**PRPH – Peripherin in Homo sapiens**

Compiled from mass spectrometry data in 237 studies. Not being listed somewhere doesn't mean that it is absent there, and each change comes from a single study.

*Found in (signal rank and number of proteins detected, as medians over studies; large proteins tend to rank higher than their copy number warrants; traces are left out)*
* midbrain organoids: #4 of 6300 (1 study)
* induced neurons: #51 of 5900 (5 studies, 27 to 2800)
* neuroblastoma cells: #42 of 3800 (1 study)
* trigeminal ganglion: #46 of 2300 (1 study)
* anus: #50 of 2600 (1 study)
* fibroblasts (Homo sapiens with Human betaherpesvirus 5): #86 of 6900 (1 study)
* Caki-1 cells: #51 of 2200 (1 study)
* seminal vesicle: #49 of 1800 (1 study)
* tonsil: #58 of 2200 (1 study)
* appendix: #60 of 2000 (1 study)
* SK-N-BE(2) cells (Homo sapiens with Human alphaherpesvirus 3): #110 of 5600 (1 study)
* endometrium: #100 of 4000 (1 study)
* peripheral nerve: #35 of 450 (1 study)
* NBL-S cells: #100 of 3900 (1 study)
* sural nerve: #64 of 920 (1 study)
* BE(2)-C cells: #170 of 5400 (2 studies, 55 to 280)
* SEM cells: #240 of 8100 (1 study)
* SK-N-BE(2) cells: #210 of 6600 (2 studies, 88 to 340)
* placenta: #140 of 2500 (1 study)
* thyroid: #140 of 2200 (1 study)
* chorionic villi: #130 of 1500 (1 study)
* retinal pigment epithelium: #280 of 7100 (1 study)
* spinal cord: #96 of 820 (1 study)
* colon submucosa/wall: #180 of 3000 (1 study)
* ventricular zone: #170 of 2600 (1 study)
* HFFF-TERT fibroblasts (Homo sapiens with human cytomegalovirus): #270 of 5800 (1 study)
* temporal artery: #230 of 4200 (1 study)
* Mast97 cells: #340 of 8700 (1 study)
* tumor interstitial fluid: #180 of 2200 (1 study)
* Merkel cell carcinoma xenograft tumor (Homo sapiens with Mus musculus): #390 of 11000 (1 study)
* medulla oblongata: #220 of 2900 (1 study)
* NLF cells: #260 of 3600 (1 study)
* colon: #300 of 4300 (7 studies, 79 to 1200)
* MAST109 cells: #450 of 8700 (1 study)
* KCNR cells: #480 of 8700 (1 study)
* iPSC-derived retinal pigment epithelium: #460 of 7600 (1 study)
* SK-N-BE(2)-C cells: #360 of 4700 (1 study)
* PANC-1 cells: #410 of 5300 (3 studies, 60 to 4500)
* nasal mucosa: #400 of 4000 (1 study)
* prostate: #320 of 2500 (3 studies, 140 to 840)
* iris: #360 of 2800 (1 study)
* brain: #390 of 3200 (4 studies, 58 to 3600)
* dental pulp: #200 of 870 (1 study)
* occipital artery: #450 of 4200 (1 study)
* coronary artery: #210 of 880 (1 study)
* NB1 cells: #730 of 8300 (2 studies, 15 to 1400)
* brainstem: #540 of 4000 (1 study)
* C-33 A cells: #320 of 1400 (1 study)
* uterosacral ligament: #260 of 870 (1 study)
* occipital cortex: #560 of 3800 (1 study)
* pancreatic stroma: #410 of 2000 (1 study)
* brainstem organoids: #500 of 3000 (1 study)
* melanoma: #870 of 7300 (1 study)
* temporal lobe: #640 of 3800 (1 study)
* paraganglioma: #620 of 3500 (1 study)
* fibroblasts (Homo sapiens with human cytomegalovirus): #870 of 6600 (1 study)
* iPSC-derived astrocytes: #900 of 6800 (4 studies, 280 to 4300)
* white matter: #410 of 1400 (3 studies, 250 to 960)
* fibroblasts: #940 of 7000 (2 studies, 120 to 1800)
* parietal cortex: #690 of 3700 (1 study)
* epithelium overlying fibroblastic foci: #570 of 2500 (1 study)
* colon mucosa: #700 of 3700 (4 studies, 620 to 980)
* iPSC-derived neural stem cells: #450 of 1500 (1 study)
* pluripotent stem cell-derived neurons: #760 of 4100 (1 study)
* cerebral cortex: #940 of 6100 (2 studies, 280 to 1600)
* choroid plexus organoids: #980 of 6300 (1 study)
* testis: #560 of 2000 (1 study)
* adrenal gland: #1000 of 6300 (3 studies, 200 to 3500)
* pancreas: #870 of 4500 (3 studies, 850 to 2200)
* right atrium: #950 of 5200 (2 studies, 620 to 1300)
* hCMEC/D3 cells: #750 of 3200 (1 study)
* THP-1 macrophages (Homo sapiens with Vaccinia virus): #1100 of 7200 (1 study)
* colorectal tumor: #900 of 4700 (4 studies, 360 to 1600)
* iPSC-derived neural stem cells (Homo sapiens with Dengue virus): #510 of 1500 (1 study)
* decidua: #590 of 1900 (1 study)
* HFFF-TERT fibroblasts (Homo sapiens with Vaccinia virus): #1100 of 6900 (2 studies, 590 to 1700)
* duodenum: #530 of 1500 (1 study)
* alveoli: #530 of 1400 (1 study)
* HFFF-TERT fibroblasts: #1200 of 6900 (2 studies, 560 to 1800)
* thoracic aorta: #1200 of 6800 (1 study)
* retina: #920 of 4100 (2 studies, 120 to 1700)
* pancreatic tumor: #1300 of 7600 (3 studies, 560 to 1600)
* stem cell-derived cardiomyocyte aggregates: #940 of 4000 (1 study)
* temporal cortex: #1000 of 4300 (1 study)
* mural thrombus: #640 of 1700 (1 study)
* MO3.13 cells: #630 of 1600 (3 studies, 480 to 870)
* heart: #920 of 3500 (4 studies, 370 to 2400)
* motor cortex: #870 of 3000 (1 study)
* frontal cortex: #1200 of 5300 (2 studies, 580 to 1800)
* saliva: #560 of 1000 (1 study)
* iPSC-derived dopaminergic neurons: #1600 of 8800 (1 study)
* exocrine pancreas parenchyma: #890 of 2500 (1 study)
* left ventricle myocardium: #980 of 2800 (1 study)
* outer annulus fibrosus: #740 of 1500 (1 study)
* pheochromocytoma cells: #1200 of 3600 (1 study)
* iPSC-derived neural cells: #1800 of 8300 (1 study)
* cortical organoids: #1300 of 4800 (3 studies, 41 to 2300)
* OCI cells: #1000 of 2900 (1 study)
* iPSC-derived neural stem cells (Homo sapiens with Zika virus): #770 of 1500 (1 study)
* fibroblasts (Homo sapiens with Murine respirovirus): #1700 of 7300 (1 study)
* lung: #1100 of 3100 (3 studies, 110 to 7500)
* iPSC-derived neurons: #1700 of 6800 (6 studies, 34 to 2200)
* SiHa cells: #800 of 1400 (1 study)
* NP/inner annulus fibrosus: #680 of 990 (1 study)
* intestine: #1100 of 2600 (1 study)
* IMR-32 cells: #1200 of 3200 (1 study)
* dermis: #980 of 1800 (2 studies, 380 to 1600)
* jejunal mucosa: #1900 of 6400 (1 study)
* left atrial appendage: #1100 of 2200 (1 study)
* glioblastoma: #1500 of 4300 (2 studies, 690 to 2400)
* cortical plate: #1200 of 2600 (1 study)
* ileum: #1400 of 3500 (1 study)
* iPSC-derived astrocytes (Homo sapiens with JC polyomavirus): #2100 of 7600 (1 study)
* adrenal medulla: #1200 of 2400 (1 study)
* HFFF-TERT fibroblasts (Homo sapiens with Human betaherpesvirus 5): #2100 of 7000 (2 studies, 1300 to 2800)
* EGI-1 cells: #1900 of 5800 (1 study)
* CHP-212 cells: #1100 of 1900 (1 study)
* small airway: #1300 of 2600 (1 study)
* heart left ventricle: #2000 of 5500 (3 studies, 1100 to 2200)
* RPE1 cells: #1400 of 2900 (1 study)
* kidney tubulointerstitium: #2200 of 6800 (1 study)
* left atrium: #2000 of 5300 (1 study)
* skin: #2000 of 5300 (2 studies, 1600 to 2400)
* cerebral organoids: #2100 of 5400 (6 studies, 680 to 4400)
* iPSC-derived neuronal cells: #2500 of 7600 (1 study)
* liver: #2100 of 5600 (5 studies, 240 to 2700)
* neural progenitor cells: #1400 of 2200 (3 studies, 210 to 5300)
* urinary bladder: #1600 of 3100 (2 studies, 360 to 2900)
* left ventricle: #2400 of 5600 (4 studies, 410 to 3000)
* honeycomb cyst airway: #1900 of 3500 (1 study)
* synovial membrane: #2700 of 7000 (1 study)
* pancreatic neuroendocrine neoplasm: #2800 of 7000 (1 study)
* medulloblastoma: #2900 of 7700 (2 studies, 2000 to 3900)
* right atrial appendage: #2100 of 3900 (1 study)
* olfactory bulb: #1900 of 3000 (2 studies, 1800 to 2000)
* olfactory mucosa: #2100 of 3300 (1 study)
* hippocampus: #2500 of 4700 (2 studies, 2400 to 2600)
* CA1 region of hippocampus: #2700 of 5300 (1 study)
* femoral artery: #2200 of 3600 (1 study)
* exocrine pancreas: #3100 of 6700 (1 study)
* Ewing sarcoma xenograft tumors (Homo sapiens with Mus musculus): #2800 of 5600 (1 study)
* renal proximal tubular epithelial cells (Homo sapiens with BK polyomavirus): #3400 of 7500 (1 study)
* renal proximal tubular epithelial cells: #3400 of 7500 (1 study)
* bile duct: #2800 of 4600 (1 study)
* HEK293 cells: #3700 of 7900 (6 studies, 1600 to 5100)
* interventricular septum: #3000 of 5400 (1 study)
* T-REx-293 cells: #4000 of 8900 (1 study)
* rectal cancer: #2700 of 4000 (1 study)
* DKFZ-BT40 cells: #3200 of 5600 (1 study)
* medulloblastoma tumor: #4000 of 8300 (1 study)
* skeletal muscle: #3000 of 4700 (3 studies, 330 to 3100)
* metastatic pancreatic ductal adenocarcinoma tumor: #3700 of 7000 (1 study)
* neurons: #3400 of 5800 (1 study)
* Burkitt lymphoma tumor: #3400 of 4900 (1 study)
* D283 Med cells: #4800 of 9600 (1 study)
* breast: #4400 of 7300 (1 study)
* pancreatic islets: #3900 of 5800 (2 studies, 3000 to 4800)
* double-positive cells: #3900 of 5800 (1 study)
* DKFZ-BT66 cells: #3900 of 5700 (1 study)
* dermal fibroblasts: #4100 of 5900 (1 study)
* tumor: #4200 of 6200 (1 study)
* colon organoids: #5000 of 7500 (1 study)
* head and neck squamous cell carcinoma tumor: #5800 of 9200 (1 study)

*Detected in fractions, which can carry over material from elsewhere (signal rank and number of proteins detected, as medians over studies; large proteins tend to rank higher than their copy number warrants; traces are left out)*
* spinal cord, synaptoneurosomes: #100 of 5500 (1 study)
* MRC-5 cells, membranes: #54 of 870 (1 study)
* iPSC-derived cortical neurons, insoluble fraction: #140 of 3200 (1 study)
* spinal cord, insoluble fraction: #92 of 690 (1 study)
* K562 cells, lysosomes: #270 of 3700 (1 study)
* K562 cells, lysosomal insoluble fraction: #280 of 3600 (1 study)
* Man-13 embryonic stem cells, culture medium: #280 of 2300 (1 study)
* subventricular zone, extracellular matrix: #200 of 700 (1 study)
* NGP cells, plasma membrane: #640 of 5500 (1 study)
* fibroblasts, nucleus (Homo sapiens with Murine respirovirus): #740 of 6600 (1 study)
* NBL-S cells, plasma membrane: #670 of 4800 (1 study)
* fibroblasts, nucleus: #830 of 6600 (1 study)
* appendix, lysosome-enriched fraction: #510 of 2100 (1 study)
* fibroblasts, cytosol: #940 of 6100 (1 study)
* iPSC-derived astrocytes, culture medium: #680 of 3100 (1 study)
* fibroblasts, cytosol (Homo sapiens with Murine respirovirus): #1000 of 5900 (1 study)
* neuroblastoma xenograft, plasma membrane: #920 of 4300 (1 study)
* iPSC-derived astrocytes, extracellular vesicles: #1000 of 3600 (1 study)
* SK-N-BE(2)-C cells, plasma membrane: #1400 of 4900 (1 study)

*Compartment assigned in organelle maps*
* nucleus (UniProt gives cytoplasm and cytoskeleton): NCI-H2009 cells
* actin cytoskeleton, cytosol: HEK293 cells
* cytosol: iNeurons

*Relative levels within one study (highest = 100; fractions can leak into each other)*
* autonomic ganglia cancer cell lines 100, thyroid cancer cells 43, central nervous system cancer cell lines 35, biliary tract cancer cell lines 25, down to large intestine cancer cell lines 3
* BT-549 cells 100, HCC1569 cells 41, HCC1937 cells 20, HCC1954 cells 16, down to LCC2 cells 14
* MDA-MB-157 cells 100, HCC1143 cells 41, HCC38 cells 20, SUM149PT cells 18, down to T47D cells 9
* spinal cord 100, cerebellar white matter 8, cerebellar cortex 5
* SK-N-AS cells 100, CAL-33 cells 18, Jurkat cells 10, HEK293T cells 9
* HLE cells 100, HLF cells 92, Huh7 cells 45, PH5CH hepatocytes 26, down to HuH-6 cells 1
* HLE cells 100, HLF cells 92, Huh7 cells 45, PH5CH-LTm cells 28, down to Huh-6 cells 1
* NBL-S cells 100, NLF cells 50
* fractions of MDA-MB-231 cells: large extracellular vesicles 100, motile vesicles 37, blebbisomes 26

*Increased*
* day 25 vs day 0 of differentiation [human cerebral organoids derived from stem cells]: 1.9x (n=4)
* day 43 vs day 0 of differentiation [human cerebral organoids derived from stem cells]: 4.7x (n=4)
* day 70 vs day 0 of differentiation [human cerebral organoids derived from stem cells]: 2.8x (n=4)
* day 120 vs day 0 of differentiation [human cerebral organoids derived from stem cells]: 1.4x (n=4)
* goblet cells vs stem cells [goblet cells of human colon organoids grown in vitro vs stem cells of human colon organoids grown in vitro]: 1.6x (n=3)
* 14 days of differentiation (PBS) vs undifferentiated [human neural stem cells differentiated in culture for 14 days vs human neural stem cells in culture]: 17x (n=3)
* chloroquine vs untreated [human Hap1 cells]: 1.6x (n=2)
* chronic heat stress 39 °C for 4 days vs 37 °C, wild type [human HEK293T cells]: 2.4x (n=3)
* chronic heat stress 39 °C for 4 days vs 37 °C, Hsp90α knockout [human HEK293T cells]: 1.5x (n=3)
* chronic heat stress 39 °C for 1 day vs 37 °C, Hsp90β knockout [human HEK293T cells]: 1.6x (n=3)
* chronic heat stress 39 °C for 4 days vs 37 °C, Hsp90β knockout [human HEK293T cells]: 3.6x (n=3)
* vaccinia virus infection (18 h) vs mock [human HFFF-TERT fibroblasts, cell-surface glycoprotein enrichment]: 2.5x (n=2)
* PHLDA1 silencing vs control shRNA [human IMR-32 neuroblastoma cells stably transduced with shRNA lentivirus]: 2x (n=5)
* Ngn2-induced neurons (18 days) vs hiPSCs [human hiPSC-derived Ngn2-induced neurons vs human hiPSCs]: 220x (n=2)
* differentiation time point 10 vs time point 1 [human iPSC-derived NGN2-induced glutamatergic neurons]: 39x (n=2)
* day 6 vs day 0 of neuronal differentiation [H9 human embryonic stem cells differentiating into induced neurons by NGN2 induction]: 2.1x (n=2)
* day 8 vs day 0 of neuronal differentiation [H9 human embryonic stem cells differentiating into induced neurons by NGN2 induction]: 2.7x (n=2)
* day 10 vs day 0 of neuronal differentiation [H9 human embryonic stem cells differentiating into induced neurons by NGN2 induction]: 3.5x (n=2)
* day 12 vs day 0 of neuronal differentiation [H9 human embryonic stem cells differentiating into induced neurons by NGN2 induction]: 3.1x (n=2)
* 9 days of differentiation vs undifferentiated iPSCs [human iPSC-derived NGN2-induced glial-free excitatory neurons (igNeurons) differentiated from iPSCs]: 740x (n=3)
* day 15 vs day 9 of differentiation [human iPSC-derived NGN2-induced glial-free excitatory neurons (igNeurons) differentiated from iPSCs]: 1.9x (n=3)
* day 40 neurons vs undifferentiated iPSCs [human iPSC-derived NGN2-induced glial-free excitatory neurons (igNeurons) differentiated from iPSCs]: 3400x (n=3)
* day 7 of neuronal induction vs undifferentiated iPSCs [human iPSC-derived cells carrying doxycycline-inducible NGN2, cultured feeder-free]: quantified only in Day 7 neurons (n=3)
* day 14 of neuronal induction vs undifferentiated iPSCs [human iPSC-derived cells carrying doxycycline-inducible NGN2, cultured feeder-free]: quantified only in Day 14 neurons (n=3)
* day 3 of neuronal differentiation vs undifferentiated iPSCs [human KOLF2.1J iPSCs differentiated into neurons in culture]: 1.8x (n=5)
* day 7 of neuronal differentiation vs undifferentiated iPSCs [human KOLF2.1J iPSCs differentiated into neurons in culture]: 26x (n=5)
* day 10 of neuronal differentiation vs undifferentiated iPSCs [human KOLF2.1J iPSCs differentiated into neurons in culture]: 25x (n=5)
* day 14 of neuronal differentiation vs undifferentiated iPSCs [human KOLF2.1J iPSCs differentiated into neurons in culture]: 23x (n=5); this study has 2 more such comparisons
* day 3 vs day 0 of doxycycline-induced NGN3 differentiation [human NGN3-inducible iPSC-derived neurons (NGN3m line) differentiated in culture]: 4.2x (n=3)
* day 5 vs day 0 of doxycycline-induced NGN3 differentiation [human NGN3-inducible iPSC-derived neurons (NGN3m line) differentiated in culture]: 92x (n=3)
* day 5 vs day 3 of doxycycline-induced NGN3 differentiation [human NGN3-inducible iPSC-derived neurons (NGN3m line) differentiated in culture]: 22x (n=3)
* MYLIP knockdown vs non-targeting control [lysosomes isolated by Lyso-IP from human K562 CRISPRi cells (total lysosomal extract)]: 1.8x (n=3)
* diabetic kidney disease vs non-diseased kidney [formalin-fixed paraffin-embedded kidney explant tissue from humans]: 2x (n=5)
* day 15 of differentiation vs day 0, wild type [human LUHMES cells differentiated towards neurons in culture]: quantified only in WT day 15 (n=3)
* formalin-fixed paraffin-embedded vs fresh frozen preservation [WHO grade I meningioma tumour tissue from patients]: 1.8x (n=8)
* differentiation time point 10 vs time point 1 [human iPSC-derived patterned motor neurons]: 5x (n=2)
* IFN-γ (48 h) vs no IFN-γ, both with negative control siRNA [human NCI-H1944 lung adenocarcinoma cells]: 1.4x (n=3)
* pancreatoblastoma vs normal [formalin-fixed paraffin-embedded pancreas tissue from people]: 1.7x (n=9)
* pancreatic ductal adenocarcinoma vs normal [formalin-fixed paraffin-embedded pancreas tissue from people]: 1.7x (n=9)
* heterozygous USP7 knockout vs wild type, differentiated [human SH-SY5Y neuroblastoma cells]: 1.6x (n=3)
* day 90 vs day 60 [intact dorsal forebrain-enriched telencephalic organoids grown from human H9 embryonic stem cells]: 1.8x (n=3)
* Sertoli cell only syndrome vs obstructive azoospermia with normal spermatogenesis [formalin-fixed paraffin-embedded testis biopsies from men with azoospermia]: 1.6x (n=9)
* TBXT-inhibiting DARPin D4 vs control DARPin E3_5, both with non-targeting sgRNA [human UM-Chor1 chordoma cells expressing Cas9]: 2.3x (n=3)

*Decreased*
* adrenocortical tumour vs normal adrenal tissue [adrenal gland tissue from children]: 3.2x (n=32)
* CHIR99021 vs untreated [concentrated conditioned medium of human bone marrow-derived multipotent stromal cells cultured in serum-free medium]: 1.8x (n=4)
* primary colorectal cancer tumour vs normal colon tissue [formalin-fixed paraffin-embedded tissue from colorectal cancer patients]: 13x (n=16)
* primary colorectal carcinoma vs normal adjacent mucosa [colon tissue of patients with metastatic colorectal cancer]: 6.5x (n=4)
* colorectal cancer tumor vs adjacent normal tissue [colon tissue from colorectal cancer patients]: 13x (n=45)
* colorectal adenocarcinoma vs matched benign colonic mucosa [colorectal adenocarcinoma tissue of colorectal cancer patients vs colonic mucosa of colorectal cancer patients]: 2.6x (n=15)
* chronic heat stress 39 °C for 1 day vs 37 °C, wild type [human HEK293T cells]: 1.8x (n=3)
* day 1 vs day 0 of neuronal differentiation [H9 human embryonic stem cells differentiating into induced neurons by NGN2 induction]: 2.2x (n=2)
* day 2 vs day 0 of neuronal differentiation [H9 human embryonic stem cells differentiating into induced neurons by NGN2 induction]: 1.8x (n=2)
* FAM134A/B/C, TEX264 and CCPG1 quintuple knockout vs wild type [day-12 induced neurons derived from human H9 embryonic stem cells]: 1.3x (n=3)
* aortic valve stenosis vs mitral valve regurgitation [left ventricular myocardial tissue of human adults]: 2.1x (n=17)
* liver metastasis vs normal adjacent colon mucosa [liver tissue of patients with metastatic colorectal cancer vs colon tissue of patients with metastatic colorectal cancer]: 8.8x (n=4)
* palbociclib (7 days) vs DMSO, in serum-containing medium [human MDA-MB-231 breast cancer cells]: 1.4x (n=2)
* day 120 vs day 40 in hSYN1::dTomato+ neurons [hSYN1::dTomato-positive cells FACS-sorted from telencephalic organoids grown from human H9 dual reporter stem cells]: 2x (n=3)
* fragile X syndrome vs control [neurons differentiated from human pluripotent stem cells]: 1.9x (n=4)
* 48 h after enzymatic dissociation vs undissociated monolayer [human induced pluripotent stem cell-derived retinal pigment epithelium monolayers]: 1.4x (n=3)
* 7 days after wounding vs 1 day after wounding [full-thickness skin biopsies from leg wounds of healthy older adults]: 1.7x (n=14)
* MVA infection (12 h) vs mock-infected (12 h) [PMA-differentiated human THP-1 macrophages]: 1.5x (n=2)
* MVA infection with cytosine arabinoside (12 h) vs mock-infected (12 h) [PMA-differentiated human THP-1 macrophages]: 1.5x (n=2)
* reconditioning with whole blood vs decellularized [tissue-engineered human veins]: 1.4x (n=15)
* etoposide-resistant WERI-ETOR vs parental WERI-RB1 [human WERI-RB1 retinoblastoma cells]: 2.6x (n=5)

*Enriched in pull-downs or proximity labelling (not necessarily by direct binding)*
* 3xFLAG-AMBRA1 pull-down vs 3xFLAG alone, both with pevonedistat [anti-FLAG pull-downs from human BT-12 atypical teratoid rhabdoid tumor cells]: quantified only in BT12 AMBRA1 inhibitor (n=5)
* 3xFLAG-AMBRA1 pull-down vs 3xFLAG alone [anti-FLAG pull-downs from human BT-16 atypical teratoid rhabdoid tumor cells]: 2x (n=5)
* 3xFLAG-AMBRA1 pull-down vs 3xFLAG alone [anti-FLAG pull-downs from human CHLA-266 atypical teratoid rhabdoid tumor cells]: 2.1x (n=5)
* NDP52 IP vs control IP, both irradiated [human Group 3 medulloblastoma cells]: 2.1x (n=3)
* HA-NPHP4 wild-type pull-down vs HA-GFP alone [anti-HA pull-downs from human SK-N-BE2 neuroblastoma cells expressing HA-tagged proteins]: 3.9x (n=4)
* HA-NPHP4 S862N pull-down vs HA-GFP alone [anti-HA pull-downs from human SK-N-BE2 neuroblastoma cells expressing HA-tagged proteins]: 4.9x (n=4)

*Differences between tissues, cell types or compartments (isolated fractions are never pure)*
* isolated cerebral vessels vs bulk cortical tissue [cortical brain tissue of healthy adult humans]: 11x lower (n=4)
* DCX-YFP high vs DCX-YFP negative cells, time point 1 [FACS-sorted cells from human cerebral organoids carrying a DCX-YFP reporter]: quantified only in DCX high tp1 (n=3)
* cortical plate vs ventricular zone [microdissected layers of human developing neocortex]: 7.4x lower (n=4, technical repeats)
* fibroblastic foci vs IPF alveoli [laser-capture microdissected formalin-fixed lung tissue from humans]: 43x lower (n=12)
* HepG2 cells vs PH5CH hepatocytes [Homo sapiens]: quantified only in PH5CH (n=3)
* HLE cells vs PH5CH hepatocytes [Homo sapiens]: 3.8x higher (n=3)
* hiPS cells vs HEK293 cells, both carrying inducible KRAB-dCas9 [Homo sapiens]: 40x lower (n=3)
* blood vessels vs alveoli [laser-microdissected formalin-fixed paraffin-embedded lung sections from people with idiopathic pulmonary fibrosis]: 2.5x higher (n=3)
* islets vs exocrine tissue, non-pregnant [Homo sapiens]: 2x lower (n=6)
* spinal cord vs cerebral cortex [formalin-fixed paraffin-embedded mid-gestation human fetal brain tissue (14-16 gestational weeks)]: 29x higher (n=6)